# Plasma sphingolipids in aged mice given a serine-supplemented diet after serine/glycine depletion

Male C57BL/6J mice were fed a diet lacking serine and glycine for a year, then either kept on it or switched to a serine-enriched diet for four months, and plasma sphingolipids were measured by targeted LC-MS/MS. Without enough serine, serine palmitoyltransferase condenses palmitoyl-CoA with alanine, yielding 1-deoxysphinganine and its N-acylated 1-deoxydihydroceramides, which are linked to neuropathy and retinal disease.

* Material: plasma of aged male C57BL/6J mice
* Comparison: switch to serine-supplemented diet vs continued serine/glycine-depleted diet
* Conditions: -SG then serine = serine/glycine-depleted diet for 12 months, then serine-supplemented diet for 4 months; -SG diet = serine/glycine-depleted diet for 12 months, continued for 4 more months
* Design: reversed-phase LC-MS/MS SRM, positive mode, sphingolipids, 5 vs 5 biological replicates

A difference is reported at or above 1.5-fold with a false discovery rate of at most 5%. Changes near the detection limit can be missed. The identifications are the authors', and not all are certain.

Of 40 compounds compared, none was higher and 6 lower in “-SG then serine” than in “-SG diet”.

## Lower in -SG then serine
* Cer 18:0;O/20:0 [16x, 5/5 agree]
* Cer 18:0;O/18:0 [11x, 5/5 agree]
* Cer 18:0;O/22:0 [6.2x, 5/5 agree]
* Cer 18:0;O/24:1 [5.9x, 5/5 agree]
* Cer 18:1;O2/16:1 [3.3x, 5/5 agree]
* 1-Deoxysphinganine [2.7x, 5/5 agree]

Most of the species that fall are 1-deoxydihydroceramides with 18:0 to 24:1 acyl chains, together with their base 1-deoxysphinganine, reflecting a shift of serine palmitoyltransferase back to serine as its substrate. The minor canonical ceramide Cer d18:1/16:1 also falls.